Proteome of coral-associated Ruegeria strain MC0-A5 cells in filtered seawater control (1 to 313 of 2817)

Ruegeria is a marine alphaproteobacterium of the Roseobacter group that commonly lives with corals. Strain MC0-A5 was isolated from coral mucus. Here it serves as a comparison strain for a related lineage thought to be adapting to life inside coral. Exponential-phase cultures were exposed for 4 hours to autoclaved, 0.22 µm-filtered seawater, the control condition for a coral-extract exposure, and whole-cell proteins were measured by label-free mass spectrometry.

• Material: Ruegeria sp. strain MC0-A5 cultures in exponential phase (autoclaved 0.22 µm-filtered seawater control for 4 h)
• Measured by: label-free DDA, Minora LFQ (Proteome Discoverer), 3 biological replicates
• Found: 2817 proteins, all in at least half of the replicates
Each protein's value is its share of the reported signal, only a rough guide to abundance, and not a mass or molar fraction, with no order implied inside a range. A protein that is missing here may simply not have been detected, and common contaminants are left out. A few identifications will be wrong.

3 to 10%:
A5_00361 (hypothetical protein); A5_02368 (Protein SphX); A5_04079 (Periplasmic murein peptide-binding protein).

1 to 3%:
A5_00777 (hypothetical protein); A5_00806 (hypothetical protein); A5_01467 (ATP synthase subunit beta); A5_01482 (60 kDa chaperonin); A5_01865 (hypothetical protein); A5_03682 (3-oxoacyl-[acyl-carrier-protein] reductase FabG); A5_04013 (putative phosphite transport system-binding protein PtxB); B4_00666 (60 kDa chaperonin 1).

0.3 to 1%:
A5_00154 (Succinate-semialdehyde dehydrogenase); A5_00404 (hypothetical protein); A5_00796 (hypothetical protein); A5_00885 (hypothetical protein); A5_00900 (50S ribosomal protein L11); A5_00912 (30S ribosomal protein S7); A5_00939 (50S ribosomal protein L6); A5_00959 (Putative amino-acid ABC transporter-binding protein YhdW); A5_01040 (hypothetical protein); A5_01423 (Purine-binding protein); A5_01561 (hypothetical protein); A5_01578 (TelA-like protein); A5_01594 (hypothetical protein); A5_01767 (Trifunctional nucleotide phosphoesterase protein YfkN); A5_01813 (Outer membrane efflux protein BepC); A5_02350 (30S ribosomal protein S2); A5_02378 (hypothetical protein); A5_02428 (hypothetical protein); A5_02666 (Monocarboxylate 2-oxoacid-binding periplasmic protein); A5_02800 (Superoxide dismutase); A5_03227 (Heme-binding protein A); A5_03361 (Peptidoglycan-associated lipoprotein); A5_03506 (Outer membrane transporter protein TsaT); A5_03656 (Malate dehydrogenase).
A5_04129 (Periplasmic dipeptide transport protein); A5_04135 (hypothetical protein); A5_04329 (Trifunctional nucleotide phosphoesterase protein YfkN); B4_00057 (Porin); B4_00647 (ATP synthase subunit alpha); B4_01148 (Putative amino-acid ABC transporter-binding protein YhdW); B4_02970 (Elongation factor Tu); B4_03539 (Polyribonucleotide nucleotidyltransferase); B4_03543 (Peroxiredoxin); B4_03858 (Acetyl-CoA acetyltransferase); B4_04377 (Chaperone protein DnaK); B4_04511 (DNA-binding protein HU); BG7_02131 (DNA-binding protein HU).

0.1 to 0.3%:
A5_00119 (hypothetical protein); A5_00142 (3-isopropylmalate dehydrogenase); A5_00147 (Aromatic-amino-acid aminotransferase); A5_00148 (3-mercaptopyruvate sulfurtransferase); A5_00190 (Cytochrome c551 peroxidase); A5_00191 (Cytochrome c551 peroxidase); A5_00196 (Monocarboxylate 2-oxoacid-binding periplasmic protein); A5_00273 (Periplasmic nitrate reductase); A5_00289 (Nitrite reductase); A5_00339 (hypothetical protein); A5_00356 (Glutarate-semialdehyde dehydrogenase); A5_00366 (hypothetical protein); A5_00372 (hypothetical protein); A5_00473 (putative parvulin-type peptidyl-prolyl cis-trans isomerase); A5_00515 (hypothetical protein).
A5_00597 (Cytochrome c-551); A5_00631 (hypothetical protein); A5_00633 (hypothetical protein); A5_00652 (HTH-type transcriptional regulator DmlR); A5_00666 (Peroxiredoxin); A5_00791 (hypothetical protein); A5_00811 (Exodeoxyribonuclease III); A5_00859 (hypothetical protein); A5_00881 (Elongation factor G); A5_00887 (hypothetical protein); A5_00901 (50S ribosomal protein L1); A5_00914 (Elongation factor Tu); A5_00918 (30S ribosomal protein S10); A5_00920 (50S ribosomal protein L4); A5_00926 (50S ribosomal protein L22).
A5_00935 (50S ribosomal protein L24); A5_00936 (50S ribosomal protein L5); A5_00941 (30S ribosomal protein S5); A5_00947 (Adenylate kinase); A5_00952 (50S ribosomal protein L17); A5_01021 (hypothetical protein); A5_01041 (putative phosphite transport system-binding protein PtxB); A5_01057 (sn-glycerol-3-phosphate-binding periplasmic protein UgpB); A5_01104 (Fructose import binding protein FrcB); A5_01222 (hypothetical protein); A5_01240 (ATP synthase subunit b'); A5_01241 (ATP synthase subunit b); A5_01295 (Transcriptional regulatory protein CreB); A5_01304 (Electron transfer flavoprotein subunit alpha); A5_01411 (putative bacterial non-heme ferritin).
A5_01466 (ATP synthase gamma chain); A5_01481 (10 kDa chaperonin 1); A5_01545 (Disulfide-bond oxidoreductase YghU); A5_01571 (hypothetical protein); A5_01649 (Proline--tRNA ligase); A5_01657 (hypothetical protein); A5_01695 (hypothetical protein); A5_01719 (hypothetical protein); A5_01882 (putative protein); A5_02049 (Outer membrane transporter protein TsaT); A5_02052 (Ornithine cyclodeaminase); A5_02076 (Nucleoside diphosphate kinase); A5_02092 (Single-stranded DNA-binding protein); A5_02099 (hypothetical protein); A5_02145 (hypothetical protein).
A5_02148 (GMP synthase [glutamine-hydrolyzing]); A5_02164 (hypothetical protein); A5_02185 (C4-dicarboxylate-binding periplasmic protein DctP); A5_02196 (Protein QmcA); A5_02200 (Lon protease); A5_02220 (Glyceraldehyde-3-phosphate dehydrogenase 1); A5_02257 (Fructose-bisphosphate aldolase class 1); A5_02283 (Outer membrane protein assembly factor BamA); A5_02308 (50S ribosomal protein L13); A5_02309 (30S ribosomal protein S9); A5_02339 (hypothetical protein); A5_02351 (Elongation factor Ts); A5_02364 (Phosphate-specific transport system accessory protein PhoU); A5_02365 (Phosphate import ATP-binding protein PstB); A5_02463 (Peptidyl-prolyl cis-trans isomerase D).
A5_02474 (Citrate synthase); A5_02520 (hypothetical protein); A5_02582 (cytosol aminopeptidase); A5_02630 (Integration host factor subunit alpha); A5_02683 (hypothetical protein); A5_02702 (Peptidyl-prolyl cis-trans isomerase A); A5_02706 (1-deoxy-D-xylulose-5-phosphate synthase); A5_02744 (30S ribosomal protein S6); A5_02746 (hypothetical protein); A5_02751 (hypothetical protein); A5_02762 (hypothetical protein); A5_02832 (Transcriptional repressor NrdR); A5_03275 (ATP-dependent Clp protease proteolytic subunit); A5_03291 (hypothetical protein); A5_03355 (putative succinyl-CoA:3-ketoacid coenzyme A transferase subunit A).
A5_03395 (Transaldolase); A5_03435 (50S ribosomal protein L25); A5_03512 (1,2-phenylacetyl-CoA epoxidase, subunit A); A5_03515 (1,2-phenylacetyl-CoA epoxidase, subunit C); A5_03518 (3-oxoadipyl-CoA/3-oxo-5,6-dehydrosuberyl-CoA thiolase); A5_03561 (Universal stress protein F); A5_03613 (hypothetical protein); A5_03626 (Membrane lipoprotein TmpC); A5_03657 (Succinate--CoA ligase); A5_03661 (Dihydrolipoyllysine-residue succinyltransferase component of 2-oxoglutarate dehydrogenase complex); A5_03681 (Acetyl-CoA acetyltransferase); A5_03737 (Alanine dehydrogenase); A5_03912 (hypothetical protein); A5_04134 (Isocitrate dehydrogenase); A5_04136 (hypothetical protein).
A5_04169 (Inosine-5'-monophosphate dehydrogenase); A5_04280 (Vitamin B12-binding protein); B4_00172 (DNA-directed RNA polymerase subunit beta); B4_00174 (DNA-directed RNA polymerase subunit beta'); B4_00182 (Elongation factor G); B4_00188 (50S ribosomal protein L3); B4_00194 (30S ribosomal protein S19); B4_00209 (30S ribosomal protein S8); B4_00631 (30S ribosomal protein S4); B4_00646 (ATP synthase subunit delta); B4_01139 (30S ribosomal protein S11); B4_01140 (DNA-directed RNA polymerase subunit alpha); B4_01340 (Aerobic cobaltochelatase subunit CobS); B4_01597 (hypothetical protein); B4_01598 (Modulator of FtsH protease HflC).
B4_01866 (Lon protease); B4_02917 (Enoyl-[acyl-carrier-protein] reductase); B4_04429 (Transcription termination factor Rho); B4_04734 (Beta sliding clamp); B4_04756 (Chaperone protein ClpB); BG7_01331 (Electron transfer flavoprotein subunit beta); BG7_02382 (Cytochrome c-551); BG7_02676 (50S ribosomal protein L7/L12); BG7_03399 (hypothetical protein); sp.

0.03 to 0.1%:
A5_00050 (hypothetical protein); A5_00058 (Ubiquinone/menaquinone biosynthesis C-methyltransferase UbiE); A5_00062 (2-amino-3-ketobutyrate coenzyme A ligase); A5_00066 (Translation initiation factor IF-2); A5_00082 (hypothetical protein); A5_00155 (Lysine 6-dehydrogenase); A5_00173 (Orotidine 5'-phosphate decarboxylase); A5_00182 (Iron uptake protein A1); A5_00253 (Ubiquinol-cytochrome c reductase iron-sulfur subunit); A5_00355 (4-aminobutyrate aminotransferase PuuE); A5_00365 (hypothetical protein); A5_00389 (Thioredoxin); A5_00419 (hypothetical protein); A5_00438 (Protein GrpE); A5_00491 (hypothetical protein); A5_00538 (Catalase-peroxidase); A5_00559 (hypothetical protein); A5_00767 (Putrescine-binding periplasmic protein SpuD); A5_00812 (Chaperedoxin); A5_00843 (putative lipoprotein YiaD); A5_00889 (Cbb3-type cytochrome c oxidase subunit CcoP); A5_00897 (Transcription termination/antitermination protein NusG); A5_00919 (50S ribosomal protein L3); A5_00921 (50S ribosomal protein L23); A5_00928 (50S ribosomal protein L16); A5_00932 (50S ribosomal protein L29).
A5_00934 (50S ribosomal protein L14); A5_01022 (Transcriptional activator protein CopR); A5_01054 (hypothetical protein); A5_01194 (L-cystine-binding protein FliY); A5_01203 (3-(3-hydroxy-phenyl)propionate/3-hydroxycinnamic acid hydroxylase); A5_01210 (Iron-sulfur cluster carrier protein); A5_01305 (Protein FixA); A5_01339 (hypothetical protein); A5_01396 (Sulfoacetaldehyde dehydrogenase (acylating)); A5_01435 (Histidine--tRNA ligase); A5_01451 (30S ribosomal protein S4); A5_01464 (ATP synthase subunit delta); A5_01465 (ATP synthase subunit alpha); A5_01478 (putative manganese-dependent inorganic pyrophosphatase); A5_01627 (hypothetical protein); A5_01845 (hypothetical protein); A5_01849 (Flavin-dependent thymidylate synthase); A5_01876 (Nopaline-binding periplasmic protein); A5_01900 (Modulator of FtsH protease HflC); A5_01979 (Multiple sugar-binding protein); A5_02053 (hypothetical protein); A5_02063 (Efflux pump periplasmic linker BepF); A5_02173 (Translation initiation factor IF-3); A5_02218 (Inosine-5'-monophosphate dehydrogenase); A5_02226 (hypothetical protein); A5_02246 (hypothetical protein).
A5_02261 (Fumarate hydratase class II); A5_02266 (hypothetical protein); A5_02277 (Ribosome-recycling factor); A5_02409 (Alanine--tRNA ligase); A5_02429 (hypothetical protein); A5_02460 (Enoyl-[acyl-carrier-protein] reductase); A5_02505 (D-beta-hydroxybutyrate dehydrogenase); A5_02524 (RNA-binding protein Hfq); A5_02560 (hypothetical protein); A5_02585 (Chaperone SurA); A5_02588 (hypothetical protein); A5_02593 (Guanidinobutyrase); A5_02639 (Arginine--tRNA ligase); A5_02645 (RNA polymerase-binding transcription factor DksA); A5_02688 (Succinyl-diaminopimelate desuccinylase); A5_02701 (hypothetical protein); A5_02722 (hypothetical protein); A5_02750 (Trigger factor); A5_02785 (Sec translocon accessory complex subunit YajC); A5_02791 (Outer membrane protein assembly factor BamB); A5_02793 (Multidrug resistance protein MdtA); A5_02806 (hypothetical protein); A5_02837 (RNA polymerase sigma factor RpoD); A5_03084 (hypothetical protein); A5_03159 (hypothetical protein); A5_03188 (NADH-quinone oxidoreductase subunit I).
A5_03217 (Glutamine--fructose-6-phosphate aminotransferase [isomerizing]); A5_03271 (hypothetical protein); A5_03277 (hypothetical protein); A5_03294 (50S ribosomal protein L28); A5_03363 (hypothetical protein); A5_03369 (hypothetical protein); A5_03373 (Bifunctional protein FolD protein); A5_03434 (L-lactate dehydrogenase); A5_03444 (Integration host factor subunit beta); A5_03486 (Periplasmic alpha-galactoside-binding protein); A5_03513 (1,2-phenylacetyl-CoA epoxidase, subunit E); A5_03516 (1,2-phenylacetyl-CoA epoxidase, subunit B); A5_03583 (Glutamate--tRNA ligase 1); A5_03610 (Glutathione synthetase); A5_03645 (Succinate dehydrogenase iron-sulfur subunit); A5_03739 (Disulfide-bond oxidoreductase YfcG); A5_03772 (hypothetical protein); A5_03773 (Pyruvate kinase); A5_03787 (Tn3 family transposase TnXax1); A5_03908 (hypothetical protein); A5_04012 (Phosphate-import ATP-binding protein PhnC); A5_04021 (Alpha-D-ribose 1-methylphosphonate 5-phosphate C-P lyase); A5_04065 (hypothetical protein); A5_04123 (Cyclohexadienyl dehydratase); A5_04140 (hypothetical protein); A5_04144 (hypothetical protein).
A5_04145; A5_04223 (hypothetical protein); A5_04290 (Solute-binding protein); A5_04324 (Glycine cleavage system H protein); B4_00653 (Ribose-phosphate pyrophosphokinase); B4_00884 (Vitamin B12-binding protein); B4_00980 (Glutathione-binding protein GsiB); B4_01134 (50S ribosomal protein L15); B4_01138 (30S ribosomal protein S13); B4_01544 (Glutamate dehydrogenase); B4_02030 (Phosphate regulon transcriptional regulatory protein PhoB); B4_02045 (hypothetical protein); B4_02325 (Enolase); B4_02456 (Dihydrolipoyllysine-residue acetyltransferase component of pyruvate dehydrogenase complex); B4_02497 (hypothetical protein); B4_02501 (Trigger factor); B4_02505 (Glutamine synthetase); B4_02526 (Aconitate hydratase A); B4_02825 (ATP-dependent zinc metalloprotease FtsH); B4_02894 (30S ribosomal protein S1); B4_03016 (hypothetical protein); B4_03103 (50S ribosomal protein L20); B4_03171 (Cytochrome c1); B4_03893 (Succinate--CoA ligase); B4_04402 (Argininosuccinate synthase); B4_04577 (Nitrite reductase).
B4_04699 (Ribosome hibernation promotion factor); BG7_00551 (Nopaline-binding periplasmic protein); BG7_02272 (hypothetical protein); BG7_02696 (50S ribosomal protein L30); BG7_03246 (Outer membrane efflux protein BepC).

Periplasmic substrate-binding proteins of ABC and TRAP transporters are among the most abundant proteins, for peptides, phosphite, monocarboxylates, amino acids, glycerol-3-phosphate and C4-dicarboxylates. This fits the transporter-rich, nutrient-scavenging lifestyle typical of roseobacters, and they sit alongside chaperonin, ATP synthase and elongation factor Tu. Some proteins carry identifiers from the genomes of two sister Ruegeria strains because peptides shared between orthologs were assigned to them.